Title: Tubulin beta chain (RHTO_06336) in Rhodotorula toruloides

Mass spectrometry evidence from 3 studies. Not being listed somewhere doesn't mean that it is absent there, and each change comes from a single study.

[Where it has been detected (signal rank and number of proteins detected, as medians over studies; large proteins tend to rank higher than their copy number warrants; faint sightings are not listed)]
• cultured cells; #570 of 2800 (3 studies, 450 to 1100)

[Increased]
• Rhodotorula toruloides cells grown on xylose in batch bioreactors; 120 h stationary phase vs 48 h exponential phase: 2.1-fold (n=3)
• Rhodotorula toruloides cells grown on xylose in batch bioreactors; 168 h late stationary phase vs 48 h exponential phase: 2.3-fold (n=3)